**Oryza sativa Os09g0397300 Trehalose 6-phosphate phosphatase [A0A0P0XN37]**

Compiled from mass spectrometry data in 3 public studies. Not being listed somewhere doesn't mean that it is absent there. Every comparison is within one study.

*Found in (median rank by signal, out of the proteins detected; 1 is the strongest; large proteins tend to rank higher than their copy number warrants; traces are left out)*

• shoot (Oryza sativa with Rhizoctonia solani): no. 1400 of 4300 (1 study)
• shoot: no. 1600 of 4300 (1 study)
• leaf: no. 3000 of 7700 (2 studies, 2700 to 3300)

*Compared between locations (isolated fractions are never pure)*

• Oryza sativa | seed vs leaf | 2.3x lower (n=3)